CELE_Y51H7C.13 – CC domain-containing protein, Caenorhabditis elegans [Q9N3I1]

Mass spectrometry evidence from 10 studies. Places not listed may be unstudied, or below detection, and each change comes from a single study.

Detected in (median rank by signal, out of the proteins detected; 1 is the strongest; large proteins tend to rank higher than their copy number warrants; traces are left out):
adult worm [no. 500 of 2100 (1 study)]
young adult [no. 1200 of 3000 (2 studies, 690 to 1700)]
whole body [no. 2500 of 5100 (3 studies, 1300 to 2800)]

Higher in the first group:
mobility class C vs mobility class A, in single whole aged Caenorhabditis elegans worms: 1.7x (n=10)
mobility class C vs mobility class B, in single whole aged Caenorhabditis elegans worms: 1.8x (n=10)
day 6 vs day 0, wild type, in insoluble protein aggregates from Caenorhabditis elegans: quantified only in wt D6 (n=3)
day 15 vs day 1 of adulthood, wild type, in whole adult C. elegans worms: 4.3x (n=4)
ptl-1(ok621) knockout vs wild type, in whole adult Caenorhabditis elegans worms at day 2: 10x (n=3)
200 µg/mL silica nanoparticles vs water mock control, in whole 4-day-old adult Caenorhabditis elegans EG1285 unc-47p::GFP GABAergic reporter worms: 2.4x (n=6)

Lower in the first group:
adult day 10 vs adult day 1, in single whole adult Caenorhabditis elegans worms: 2.6x (n=10)
adult day 5 vs adult day 1, in single whole adult Caenorhabditis elegans worms: 2.4x (n=11)
cisplatin (300 ug/ml, 6 h) vs untreated, in 1-day-old adult Caenorhabditis elegans wild-type worms: 1.7x (n=4)